Polar metabolites in human blood plasma from euploid controls, positive-ion LC-MS

EDTA plasma from people without Down syndrome, recruited as controls in a cohort study of trisomy 21, was extracted with cold methanol, acetonitrile and water. Polar metabolites were measured by reversed-phase LC-MS in positive ion mode.

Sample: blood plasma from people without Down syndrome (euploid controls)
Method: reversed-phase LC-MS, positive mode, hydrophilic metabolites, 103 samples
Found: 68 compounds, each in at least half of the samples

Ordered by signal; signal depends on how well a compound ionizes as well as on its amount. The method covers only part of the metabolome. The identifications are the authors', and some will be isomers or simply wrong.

Phenylalanine
Leucine or Isoleucine
Carnitine
Valine
Tryptophan
Uric acid
Tyrosine
Proline
Glutamine
Alanine
Creatinine
Choline
CAR 2:0
Creatine
Lysine
Methionine
2-Oxoarginine
N-Acetylornithine
5-Oxoproline
Histidine
Arginine
Threonine
Glycine
Ornithine
trans-4-Hydroxyproline
Hypoxanthine
Serine
Kynurenine
Indole
CAR 3:0
Citrulline
Dimethylglycine
Asparagine
Glutamic acid
CAR 8:1
Allantoic acid
Taurine
Cystine
5-Hydroxyisouric acid
CAR 5:0
S1P
Anthranilic acid
5-Hydroxyindoleacetic acid
CAR 8:0
Guanidoacetic acid
Picolinic acid
CAR 10:1
gamma-Glutamylalanine
Xanthine
Indole-3-acetic acid
CAR 4:0
Indole-3-acetaldehyde
4-Acetamidobutanoic acid
Pantothenic acid
CAR 10:0
CAR 18:2
N-Formylkynurenine
CAR 6:0
Cysteine
Methionine sulfoxide
CAR 4:0;DC
Guanine
CAR 5:0;OH
Sphinganine 1-phosphate
Cysteinylglycine
CAR 5:1
Adenosine
AMP

Amino acids, especially phenylalanine, leucine/isoleucine, valine, tryptophan and tyrosine, lead the list together with free carnitine. Uric acid, creatinine, acetylcarnitine and creatine are also prominent.